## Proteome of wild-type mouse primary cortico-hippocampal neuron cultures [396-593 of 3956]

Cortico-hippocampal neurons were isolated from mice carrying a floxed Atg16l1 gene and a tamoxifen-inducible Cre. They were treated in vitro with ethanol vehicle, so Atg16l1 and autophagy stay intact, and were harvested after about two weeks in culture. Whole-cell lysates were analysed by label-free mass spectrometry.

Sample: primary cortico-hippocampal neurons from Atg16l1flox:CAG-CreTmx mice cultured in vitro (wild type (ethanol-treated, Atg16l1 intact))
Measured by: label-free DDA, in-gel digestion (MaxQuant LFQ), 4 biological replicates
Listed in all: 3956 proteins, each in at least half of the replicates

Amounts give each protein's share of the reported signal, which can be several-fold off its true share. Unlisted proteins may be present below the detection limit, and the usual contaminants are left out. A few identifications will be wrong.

{"rank": 396, "gene name": "Ptges3", "description": "Prostaglandin E synthase 3", "share (%)": 0.048}
{"rank": 397, "gene name": "Actbl2", "description": "Beta-actin-like protein 2", "share (%)": 0.047}
{"rank": 398, "gene name": "Ppp2cb", "description": "Serine/threonine-protein phosphatase 2A catalytic subunit beta isoform", "share (%)": 0.047}
{"rank": 399, "gene name": "Psma6", "description": "Proteasome subunit alpha type-6", "share (%)": 0.047}
{"rank": 400, "gene name": "Akr1a1", "description": "Aldo-keto reductase family 1 member A1", "share (%)": 0.047}
{"rank": 401, "gene name": "Txnrd1", "description": "Thioredoxin reductase 1, cytoplasmic", "share (%)": 0.047}
{"rank": 402, "gene name": "Psma5", "description": "Proteasome subunit alpha type-5", "share (%)": 0.047}
{"rank": 403, "gene name": "Ddx39b", "description": "Spliceosome RNA helicase Ddx39b", "share (%)": 0.047}
{"rank": 404, "gene name": "Skp1", "description": "S-phase kinase-associated protein 1", "share (%)": 0.047}
{"rank": 405, "gene name": "Rps5", "description": "Small ribosomal subunit protein uS7", "share (%)": 0.047}
{"rank": 406, "gene name": "Flnc", "description": "Filamin-C", "share (%)": 0.047}
{"rank": 407, "gene name": "Cyfip2", "description": "Cytoplasmic FMR1-interacting protein 2", "share (%)": 0.047}
{"rank": 408, "gene name": "Psma7", "description": "Proteasome subunit alpha type-7", "share (%)": 0.046}
{"rank": 409, "gene name": "Ipo5", "description": "Importin-5", "share (%)": 0.046}
{"rank": 410, "gene name": "Camk2d", "description": "Calcium/calmodulin-dependent protein kinase type II subunit delta", "share (%)": 0.046}
{"rank": 411, "gene name": "Rps7", "description": "Small ribosomal subunit protein eS7", "share (%)": 0.046}
{"rank": 412, "gene name": "Phyhipl", "description": "Phytanoyl-CoA hydroxylase-interacting protein-like", "share (%)": 0.046}
{"rank": 413, "gene name": "Tmsb10", "description": "Thymosin beta-10", "share (%)": 0.045}
{"rank": 414, "gene name": "Psmc5", "description": "26S proteasome regulatory subunit 8", "share (%)": 0.045}
{"rank": 415, "gene name": "Bdh1", "description": "D-beta-hydroxybutyrate dehydrogenase, mitochondrial", "share (%)": 0.045}
{"rank": 416, "gene name": "Esd", "description": "S-formylglutathione hydrolase", "share (%)": 0.045}
{"rank": 417, "gene name": "Cadps", "description": "Calcium-dependent secretion activator 1", "share (%)": 0.045}
{"rank": 418, "gene name": "Marcksl1", "description": "MARCKS-related protein", "share (%)": 0.045}
{"rank": 419, "gene name": "Sucla2", "description": "Succinate--CoA ligase [ADP-forming] subunit beta, mitochondrial", "share (%)": 0.045}
{"rank": 420, "gene name": "Rida", "description": "2-iminobutanoate/2-iminopropanoate deaminase", "share (%)": 0.045}
{"rank": 421, "gene name": "Cox5b", "description": "Cytochrome c oxidase subunit 5B, mitochondrial", "share (%)": 0.045}
{"rank": 422, "gene name": "Ckmt1", "description": "Creatine kinase U-type, mitochondrial", "share (%)": 0.045}
{"rank": 423, "gene name": "Map2k1", "description": "Dual specificity mitogen-activated protein kinase kinase 1", "share (%)": 0.045}
{"rank": 424, "gene name": "Rab3a", "description": "Ras-related protein Rab-3A", "share (%)": 0.045}
{"rank": 425, "gene name": "Dcx", "description": "Neuronal migration protein doublecortin", "share (%)": 0.045}
{"rank": 426, "gene name": "Copb1", "description": "Coatomer subunit beta", "share (%)": 0.045}
{"rank": 427, "gene name": "Actr2", "description": "Actin-related protein 2", "share (%)": 0.045}
{"rank": 428, "gene name": "Ctnna1", "description": "Catenin alpha-1", "share (%)": 0.044}
{"rank": 429, "gene name": "Pdlim5", "description": "PDZ and LIM domain protein 5", "share (%)": 0.044}
{"rank": 430, "gene name": "Rpl11", "description": "Large ribosomal subunit protein uL5", "share (%)": 0.044}
{"rank": 431, "gene name": "Set", "description": "Protein SET", "share (%)": 0.044}
{"rank": 432, "gene name": "Psma3", "description": "Proteasome subunit alpha type-3", "share (%)": 0.044}
{"rank": 433, "gene name": "Pfkp", "description": "ATP-dependent 6-phosphofructokinase, platelet type", "share (%)": 0.044}
{"rank": 434, "gene name": "Lrpprc", "description": "Leucine-rich PPR motif-containing protein, mitochondrial", "share (%)": 0.044}
{"rank": 435, "gene name": "Trim28", "description": "Transcription intermediary factor 1-beta", "share (%)": 0.044}
{"rank": 436, "gene name": "Ehd1", "description": "EH domain-containing protein 1", "share (%)": 0.044}
{"rank": 437, "gene name": "Rab2a", "description": "Ras-related protein Rab-2A", "share (%)": 0.043}
{"rank": 438, "gene name": "Rpl23a", "description": "Large ribosomal subunit protein uL23", "share (%)": 0.043}
{"rank": 439, "gene name": "Eif4a1", "description": "Eukaryotic initiation factor 4A-I", "share (%)": 0.043}
{"rank": 440, "gene name": "Rab7a", "description": "Ras-related protein Rab-7a", "share (%)": 0.043}
{"rank": 441, "gene name": "Myo18a", "description": "Unconventional myosin-XVIIIa", "share (%)": 0.043}
{"rank": 442, "gene name": "Rpl18a", "description": "Large ribosomal subunit protein eL20", "share (%)": 0.043}
{"rank": 443, "gene name": "G6pdx", "description": "Glucose-6-phosphate 1-dehydrogenase X", "share (%)": 0.043}
{"rank": 444, "gene name": "Ahcy", "description": "Adenosylhomocysteinase", "share (%)": 0.043}
{"rank": 445, "gene name": "Ddb1", "description": "DNA damage-binding protein 1", "share (%)": 0.043}
{"rank": 446, "gene name": "Eif4g1", "description": "Eukaryotic translation initiation factor 4 gamma 1", "share (%)": 0.042}
{"rank": 447, "gene name": "Psat1", "description": "Phosphoserine aminotransferase", "share (%)": 0.042}
{"rank": 448, "gene name": "Cox6a1", "description": "Cytochrome c oxidase subunit 6A1, mitochondrial", "share (%)": 0.042}
{"rank": 449, "gene name": "Rps9", "description": "Small ribosomal subunit protein uS4", "share (%)": 0.042}
{"rank": 450, "gene name": "Psmd3", "description": "26S proteasome non-ATPase regulatory subunit 3", "share (%)": 0.042}
{"rank": 451, "gene name": "Lxn", "description": "Latexin", "share (%)": 0.042}
{"rank": 452, "gene name": "Hnrnpc", "description": "Heterogeneous nuclear ribonucleoproteins C1/C2", "share (%)": 0.042}
{"rank": 453, "gene name": "Stx1b", "description": "Syntaxin-1B", "share (%)": 0.042}
{"rank": 454, "gene name": "Csrp1", "description": "Cysteine and glycine-rich protein 1", "share (%)": 0.042}
{"rank": 455, "gene name": "Fh", "description": "Fumarate hydratase, mitochondrial", "share (%)": 0.042}
{"rank": 456, "gene name": "Rpl15", "description": "Large ribosomal subunit protein eL15", "share (%)": 0.041}
{"rank": 457, "gene name": "Snd1", "description": "Staphylococcal nuclease domain-containing protein 1", "share (%)": 0.041}
{"rank": 458, "gene name": "Acat2", "description": "Acetyl-CoA acetyltransferase, cytosolic", "share (%)": 0.041}
{"rank": 459, "gene name": "Uqcrfs1", "description": "Cytochrome b-c1 complex subunit Rieske, mitochondrial", "share (%)": 0.041}
{"rank": 460, "gene name": "Hnrnpr", "description": "Heterogeneous nuclear ribonucleoprotein Q", "share (%)": 0.041}
{"rank": 461, "gene name": "Atp5pf", "description": "ATP synthase peripheral stalk subunit F6, mitochondrial", "share (%)": 0.041}
{"rank": 462, "gene name": "Fkbp1a", "description": "Peptidyl-prolyl cis-trans isomerase FKBP1A", "share (%)": 0.041}
{"rank": 463, "gene name": "Dctn2", "description": "Dynactin subunit 2", "share (%)": 0.041}
{"rank": 464, "gene name": "Pdia6", "description": "Protein disulfide-isomerase A6", "share (%)": 0.041}
{"rank": 465, "gene name": "Cacybp", "description": "Calcyclin-binding protein", "share (%)": 0.041}
{"rank": 466, "gene name": "Ahcyl1", "description": "S-adenosylhomocysteine hydrolase-like protein 1", "share (%)": 0.04}
{"rank": 467, "gene name": "Lgals3", "description": "Galectin-3", "share (%)": 0.04}
{"rank": 468, "gene name": "Rap1gds1", "description": "Rap1 GTPase-GDP dissociation stimulator 1", "share (%)": 0.04}
{"rank": 469, "gene name": "Blmh", "description": "Bleomycin hydrolase", "share (%)": 0.04}
{"rank": 470, "gene name": "Hsd17b4", "description": "Peroxisomal multifunctional enzyme type 2", "share (%)": 0.04}
{"rank": 471, "gene name": "Hspa4l", "description": "Heat shock 70 kDa protein 4L", "share (%)": 0.04}
{"rank": 472, "gene name": "Tpm3-rs7", "description": "Tropomyosin 3, related sequence 7", "share (%)": 0.04}
{"rank": 473, "gene name": "Mapre1", "description": "Microtubule-associated protein RP/EB family member 1", "share (%)": 0.04}
{"rank": 474, "gene name": "Eif5a/Eif5a2", "description": "Eukaryotic translation initiation factor 5A-1", "share (%)": 0.04}
{"rank": 475, "gene name": "Me1", "description": "NADP-dependent malic enzyme", "share (%)": 0.039}
{"rank": 476, "gene name": "Rps26", "description": "Small ribosomal subunit protein eS26", "share (%)": 0.039}
{"rank": 477, "gene name": "Sptbn2", "description": "Spectrin beta chain", "share (%)": 0.039}
{"rank": 478, "gene name": "Rtcb", "description": "RNA-splicing ligase RtcB homolog", "share (%)": 0.039}
{"rank": 479, "gene name": "Srsf3", "description": "Serine/arginine-rich splicing factor 3", "share (%)": 0.039}
{"rank": 480, "gene name": "Lin7c", "description": "Protein lin-7 homolog C", "share (%)": 0.039}
{"rank": 481, "gene name": "Csnk2a1", "description": "Casein kinase II subunit alpha", "share (%)": 0.039}
{"rank": 482, "gene name": "Prkar2b", "description": "cAMP-dependent protein kinase type II-beta regulatory subunit", "share (%)": 0.039}
{"rank": 483, "gene name": "Lamtor3", "description": "Ragulator complex protein LAMTOR3", "share (%)": 0.039}
{"rank": 484, "gene name": "Cat", "description": "Catalase", "share (%)": 0.038}
{"rank": 485, "gene name": "Rpl32", "description": "Large ribosomal subunit protein eL32", "share (%)": 0.038}
{"rank": 486, "gene name": "Mtpn", "description": "Myotrophin", "share (%)": 0.038}
{"rank": 487, "gene name": "Aldh2", "description": "Aldehyde dehydrogenase, mitochondrial", "share (%)": 0.038}
{"rank": 488, "gene name": "Ppib", "description": "Peptidyl-prolyl cis-trans isomerase B", "share (%)": 0.038}
{"rank": 489, "gene name": "Tppp3", "description": "Tubulin polymerization-promoting protein family member 3", "share (%)": 0.038}
{"rank": 490, "gene name": "Elavl1", "description": "ELAV-like protein 1", "share (%)": 0.038}
{"rank": 491, "gene name": "Coro1c", "description": "Coronin-1C", "share (%)": 0.038}
{"rank": 492, "gene name": "Psmc4", "description": "26S proteasome regulatory subunit 6B", "share (%)": 0.038}
{"rank": 493, "gene name": "Cbr1", "description": "Carbonyl reductase [NADPH] 1", "share (%)": 0.038}
{"rank": 494, "gene name": "Rab10", "description": "Ras-related protein Rab-10", "share (%)": 0.038}
{"rank": 495, "gene name": "Syn2", "description": "Synapsin-2", "share (%)": 0.038}
{"rank": 496, "gene name": "Rpl14", "description": "Large ribosomal subunit protein eL14", "share (%)": 0.037}
{"rank": 497, "gene name": "Acadl", "description": "Long-chain specific acyl-CoA dehydrogenase, mitochondrial", "share (%)": 0.037}
{"rank": 498, "gene name": "Rpl21", "description": "Large ribosomal subunit protein eL21", "share (%)": 0.037}
{"rank": 499, "gene name": "Rpn2", "description": "Dolichyl-diphosphooligosaccharide--protein glycosyltransferase subunit 2", "share (%)": 0.037}
{"rank": 500, "gene name": "Myl12b", "description": "Myosin regulatory light chain 12B", "share (%)": 0.037}
{"rank": 501, "gene name": "Ptms", "description": "Parathymosin", "share (%)": 0.037}
{"rank": 502, "gene name": "Atp6v1e1", "description": "V-type proton ATPase subunit E 1", "share (%)": 0.037}
{"rank": 503, "gene name": "Gnb1", "description": "Guanine nucleotide-binding protein G(I)/G(S)/G(T) subunit beta-1", "share (%)": 0.037}
{"rank": 504, "gene name": "Tfrc", "description": "Transferrin receptor protein 1", "share (%)": 0.037}
{"rank": 505, "gene name": "Cycs", "description": "Cytochrome c, somatic", "share (%)": 0.037}
{"rank": 506, "gene name": "Dync1i2", "description": "Cytoplasmic dynein 1 intermediate chain 2", "share (%)": 0.037}
{"rank": 507, "gene name": "Rps16", "description": "Small ribosomal subunit protein uS9", "share (%)": 0.037}
{"rank": 508, "gene name": "Clic1", "description": "Chloride intracellular channel protein 1", "share (%)": 0.037}
{"rank": 509, "gene name": "Banf1", "description": "Barrier-to-autointegration factor", "share (%)": 0.037}
{"rank": 510, "gene name": "Dnaja1", "description": "DnaJ homolog subfamily A member 1", "share (%)": 0.037}
{"rank": 511, "gene name": "Eloc", "description": "Elongin-C", "share (%)": 0.037}
{"rank": 512, "gene name": "Gmfb", "description": "Glia maturation factor beta", "share (%)": 0.036}
{"rank": 513, "gene name": "Cmpk1", "description": "UMP-CMP kinase", "share (%)": 0.036}
{"rank": 514, "gene name": "Rpl34", "description": "Large ribosomal subunit protein eL34", "share (%)": 0.036}
{"rank": 515, "gene name": "Ndrg2", "description": "Protein NDRG2", "share (%)": 0.036}
{"rank": 516, "gene name": "Sorbs2", "description": "Sorbin and SH3 domain-containing protein 2", "share (%)": 0.036}
{"rank": 517, "gene name": "Rnh1", "description": "Ribonuclease inhibitor", "share (%)": 0.036}
{"rank": 518, "gene name": "Gatd3", "description": "Glutamine amidotransferase-like class 1 domain-containing protein 3, mitochondrial", "share (%)": 0.036}
{"rank": 519, "gene name": "Rpl19", "description": "Large ribosomal subunit protein eL19", "share (%)": 0.036}
{"rank": 520, "gene name": "Calb2", "description": "Calretinin", "share (%)": 0.036}
{"rank": 521, "gene name": "Gsk3b", "description": "Glycogen synthase kinase-3 beta", "share (%)": 0.036}
{"rank": 522, "gene name": "Usp9x", "description": "Ubiquitin carboxyl-terminal hydrolase 9X", "share (%)": 0.036}
{"rank": 523, "gene name": "Rpl17", "description": "Large ribosomal subunit protein uL22", "share (%)": 0.036}
{"rank": 524, "gene name": "Cox6b1", "description": "Cytochrome c oxidase subunit 6B1", "share (%)": 0.035}
{"rank": 525, "gene name": "Actr1a", "description": "Alpha-centractin", "share (%)": 0.035}
{"rank": 526, "gene name": "Dlat", "description": "Dihydrolipoyllysine-residue acetyltransferase component of pyruvate dehydrogenase complex, mitochondrial", "share (%)": 0.035}
{"rank": 527, "gene name": "Tagln", "description": "Transgelin", "share (%)": 0.035}
{"rank": 528, "gene name": "Pa2g4", "description": "Proliferation-associated protein 2G4", "share (%)": 0.035}
{"rank": 529, "gene name": "Hadhb", "description": "Trifunctional enzyme subunit beta, mitochondrial", "share (%)": 0.035}
{"rank": 530, "gene name": "Pura", "description": "Transcriptional activator protein Pur-alpha", "share (%)": 0.035}
{"rank": 531, "gene name": "Atp6v0d1", "description": "V-type proton ATPase subunit d 1", "share (%)": 0.035}
{"rank": 532, "gene name": "Psmc6", "description": "26S proteasome regulatory subunit 10B", "share (%)": 0.035}
{"rank": 533, "gene name": "Gls", "description": "Glutaminase kidney isoform, mitochondrial", "share (%)": 0.035}
{"rank": 534, "gene name": "Psmd6", "description": "26S proteasome non-ATPase regulatory subunit 6", "share (%)": 0.034}
{"rank": 535, "gene name": "Slc1a2", "description": "Excitatory amino acid transporter 2", "share (%)": 0.034}
{"rank": 536, "gene name": "Eif2s3x", "description": "Eukaryotic translation initiation factor 2 subunit 3, X-linked", "share (%)": 0.034}
{"rank": 537, "gene name": "Slc25a22", "description": "Mitochondrial glutamate carrier 1", "share (%)": 0.034}
{"rank": 538, "gene name": "Suclg1", "description": "Succinate--CoA ligase [ADP/GDP-forming] subunit alpha, mitochondrial", "share (%)": 0.034}
{"rank": 539, "gene name": "Atp6v1h", "description": "V-type proton ATPase subunit H", "share (%)": 0.034}
{"rank": 540, "gene name": "Psmb5", "description": "Proteasome subunit beta type-5", "share (%)": 0.034}
{"rank": 541, "gene name": "Fkbp3", "description": "Peptidyl-prolyl cis-trans isomerase FKBP3", "share (%)": 0.034}
{"rank": 542, "gene name": "Psmd13", "description": "26S proteasome non-ATPase regulatory subunit 13", "share (%)": 0.034}
{"rank": 543, "gene name": "Ckap5", "description": "Cytoskeleton-associated protein 5", "share (%)": 0.034}
{"rank": 544, "gene name": "Farp1", "description": "FERM, ARHGEF and pleckstrin domain-containing protein 1", "share (%)": 0.034}
{"rank": 545, "gene name": "Ppid", "description": "Peptidyl-prolyl cis-trans isomerase D", "share (%)": 0.034}
{"rank": 546, "gene name": "Rps20", "description": "Small ribosomal subunit protein uS10", "share (%)": 0.034}
{"rank": 547, "gene name": "Atp2b2", "description": "Plasma membrane calcium-transporting ATPase 2", "share (%)": 0.034}
{"rank": 548, "gene name": "Gng2", "description": "Guanine nucleotide-binding protein G(I)/G(S)/G(O) subunit gamma-2", "share (%)": 0.034}
{"rank": 549, "gene name": "Gars1", "description": "Glycine--tRNA ligase", "share (%)": 0.034}
{"rank": 550, "gene name": "Rpl30", "description": "Large ribosomal subunit protein eL30", "share (%)": 0.034}
{"rank": 551, "gene name": "Celf2", "description": "CUGBP Elav-like family member 2", "share (%)": 0.034}
{"rank": 552, "gene name": "Eif2s1", "description": "Eukaryotic translation initiation factor 2 subunit 1", "share (%)": 0.033}
{"rank": 553, "gene name": "Rufy3", "description": "Protein RUFY3", "share (%)": 0.033}
{"rank": 554, "gene name": "Add3", "description": "Gamma-adducin", "share (%)": 0.033}
{"rank": 555, "gene name": "Atox1", "description": "Copper transport protein ATOX1", "share (%)": 0.033}
{"rank": 556, "gene name": "Sdhb", "description": "Succinate dehydrogenase [ubiquinone] iron-sulfur subunit, mitochondrial", "share (%)": 0.033}
{"rank": 557, "gene name": "Copb2", "description": "Coatomer subunit beta'", "share (%)": 0.033}
{"rank": 558, "gene name": "Palm", "description": "Paralemmin-1", "share (%)": 0.033}
{"rank": 559, "gene name": "Septin8", "description": "Septin", "share (%)": 0.033}
{"rank": 560, "gene name": "Hmgcs1", "description": "Hydroxymethylglutaryl-CoA synthase, cytoplasmic", "share (%)": 0.033}
{"rank": 561, "gene name": "Tmod2", "description": "Tropomodulin-2", "share (%)": 0.033}
{"rank": 562, "gene name": "G3bp2", "description": "Ras GTPase-activating protein-binding protein 2", "share (%)": 0.033}
{"rank": 563, "gene name": "Tagln2", "description": "Transgelin-2", "share (%)": 0.033}
{"rank": 564, "gene name": "Ndufs2", "description": "NADH dehydrogenase [ubiquinone] iron-sulfur protein 2, mitochondrial", "share (%)": 0.033}
{"rank": 565, "gene name": "Prkaca", "description": "cAMP-dependent protein kinase catalytic subunit alpha", "share (%)": 0.033}
{"rank": 566, "gene name": "Eef1b", "description": "Elongation factor 1-beta", "share (%)": 0.033}
{"rank": 567, "gene name": "Myh14", "description": "Myosin-14", "share (%)": 0.033}
{"rank": 568, "gene name": "Yars1", "description": "Tyrosine--tRNA ligase, cytoplasmic", "share (%)": 0.033}
{"rank": 569, "gene name": "Reep5", "description": "Receptor expression-enhancing protein 5", "share (%)": 0.033}
{"rank": 570, "gene name": "Rpl26", "description": "Large ribosomal subunit protein uL24", "share (%)": 0.033}
{"rank": 571, "gene name": "Atp6v1c1", "description": "V-type proton ATPase subunit C 1", "share (%)": 0.032}
{"rank": 572, "gene name": "Idh3g", "description": "Isocitrate dehydrogenase [NAD] subunit gamma 1, mitochondrial", "share (%)": 0.032}
{"rank": 573, "gene name": "Rps17", "description": "Small ribosomal subunit protein eS17", "share (%)": 0.032}
{"rank": 574, "gene name": "Bsg", "description": "Basigin", "share (%)": 0.032}
{"rank": 575, "gene name": "Nudc", "description": "Nuclear migration protein nudC", "share (%)": 0.032}
{"rank": 576, "gene name": "Btf3l4", "description": "Transcription factor BTF3 homolog 4", "share (%)": 0.032}
{"rank": 577, "gene name": "Gpm6b", "description": "Neuronal membrane glycoprotein M6-b", "share (%)": 0.032}
{"rank": 578, "gene name": "Arl8a", "description": "ADP-ribosylation factor-like protein 8A", "share (%)": 0.032}
{"rank": 579, "gene name": "Capn2", "description": "Calpain-2 catalytic subunit", "share (%)": 0.032}
{"rank": 580, "gene name": "Slc3a2", "description": "Amino acid transporter heavy chain SLC3A2", "share (%)": 0.032}
{"rank": 581, "gene name": "Ola1", "description": "Obg-like ATPase 1", "share (%)": 0.032}
{"rank": 582, "gene name": "Psmc2", "description": "26S proteasome regulatory subunit 7", "share (%)": 0.032}
{"rank": 583, "gene name": "Echs1", "description": "Enoyl-CoA hydratase, mitochondrial", "share (%)": 0.031}
{"rank": 584, "gene name": "Efhd2", "description": "EF-hand domain-containing protein D2", "share (%)": 0.031}
{"rank": 585, "gene name": "Ybx1", "description": "Y-box-binding protein 1", "share (%)": 0.031}
{"rank": 586, "gene name": "Atp5me", "description": "ATP synthase F(0) complex subunit e, mitochondrial", "share (%)": 0.031}
{"rank": 587, "gene name": "Gda", "description": "Guanine deaminase", "share (%)": 0.031}
{"rank": 588, "gene name": "Khsrp", "description": "Far upstream element-binding protein 2", "share (%)": 0.031}
{"rank": 589, "gene name": "Ap3d1", "description": "AP-3 complex subunit delta-1", "share (%)": 0.031}
{"rank": 590, "gene name": "Tjp1", "description": "Tight junction protein 1", "share (%)": 0.031}
{"rank": 591, "gene name": "Rps28", "description": "Small ribosomal subunit protein eS28", "share (%)": 0.031}
{"rank": 592, "gene name": "Mapre3", "description": "Microtubule-associated protein RP/EB family member 3", "share (%)": 0.031}
{"rank": 593, "gene name": "Rps19", "description": "Small ribosomal subunit protein eS19", "share (%)": 0.031}